**Bacillus subtilis besA, Ferri-bacillibactin esterase BesA**

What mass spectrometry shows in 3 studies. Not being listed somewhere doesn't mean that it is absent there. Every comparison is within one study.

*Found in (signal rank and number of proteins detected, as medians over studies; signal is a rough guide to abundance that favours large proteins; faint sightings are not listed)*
- pellicle biofilm | #940 of 2500 (1 study)
- cultured cells | #1100 of 1900 (2 studies, 720 to 1500)

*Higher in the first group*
- transition phase vs late exponential phase, wild type — Bacillus subtilis 168 cells grown in LB — 2.8× (n=4)
- transition phase vs late exponential phase, ymcA deletion — Bacillus subtilis 168 cells grown in LB — 2.7× (n=4)
- 20 h vs 8 h of biofilm growth — pellicle biofilm of Bacillus subtilis NCIB 3610 — 4.8× (n=3)
- 32 h vs 8 h of biofilm growth — pellicle biofilm of Bacillus subtilis NCIB 3610 — 3.5× (n=3)

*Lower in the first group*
- ymcA deletion vs wild type, late exponential phase — Bacillus subtilis 168 cells grown in LB — 2× (n=4)